Saccharomyces cerevisiae YLR152C (Uncharacterized transporter YLR152C)

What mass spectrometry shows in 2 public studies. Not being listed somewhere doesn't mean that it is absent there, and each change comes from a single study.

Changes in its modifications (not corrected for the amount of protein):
  S183 phosphorylation (P54072): nitrogen starvation vs exponential growth, wild type — Saccharomyces cerevisiae wild-type cells grown in synthetic dextrose complete medium — 2.3x lower (n=6)
  S270 and/or S273 phosphorylation (P54072): starvation vs exponential growth — Saccharomyces cerevisiae BY4741 cells — 2.2x lower (n=2)
  T181 and/or S185 phosphorylation (P54072): nitrogen starvation vs exponential growth, wild type — Saccharomyces cerevisiae wild-type cells grown in synthetic dextrose complete medium — 3.4x higher (n=6)